**ZEAMMB73_Zm00001d018468 Formaldehyde dehydrogenase homolog1 in Zea mays**

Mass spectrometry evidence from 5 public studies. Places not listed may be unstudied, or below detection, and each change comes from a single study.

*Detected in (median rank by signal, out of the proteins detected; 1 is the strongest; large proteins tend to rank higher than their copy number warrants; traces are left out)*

leaf  rank 320 of 1700 (1 study)
root  rank 530 of 2200 (1 study)
embryo  rank 620 of 1400 (1 study)
root (Zea mays with Herbaspirillum seropedicae)  rank 720 of 1000 (1 study)

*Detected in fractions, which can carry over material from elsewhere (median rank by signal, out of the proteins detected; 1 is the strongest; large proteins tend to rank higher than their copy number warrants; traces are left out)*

leaf, depleted of abundant proteins  rank 550 of 2100 (1 study)

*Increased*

mature embryo vs immature embryo, in mature zygotic embryos of maize Tuxpeño VS-535 vs immature zygotic embryos of maize Tuxpeño VS-535: 1.9x (n=3)
Herbaspirillum seropedicae HRC54 inoculation vs uninoculated, in roots of maize seedlings (var. Dekalb 7815) grown in CaCl2 solution: quantified only in inoculated (n=3)